**UGT76E11 UDP-glycosyltransferase 76E11 in Arabidopsis thaliana [Q9SNB1]**

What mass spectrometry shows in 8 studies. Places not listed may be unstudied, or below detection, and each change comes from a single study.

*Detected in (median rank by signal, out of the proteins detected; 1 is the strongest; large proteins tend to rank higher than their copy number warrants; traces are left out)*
* seed [#3200 of 7800 (1 study)]
* whole plant [#2700 of 4300 (1 study)]
* seedling [#3800 of 6300 (3 studies, 2600 to 4300)]

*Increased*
* Cvi-0 vs Col-0, imbibed seeds, polysomal fraction [seeds of Arabidopsis thaliana accession Cvi-0 vs seeds of Arabidopsis thaliana accession Col-0]: 4.3x (n=3)
* carbon starvation vs control with carbon, in atg5 knockout [Arabidopsis thaliana plants]: 2.5x (n=4)
* carbon starvation vs control with carbon, in atg7 knockout [Arabidopsis thaliana plants]: 1.6x (n=4)
* carbon starvation vs control with carbon, in atg8 nine-gene mutant [Arabidopsis thaliana plants]: 1.7x (n=4)

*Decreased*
* pNHP2 line vs wild type [leaves of 28-day-old Arabidopsis thaliana plants]: quantified only in Wild type (n=3)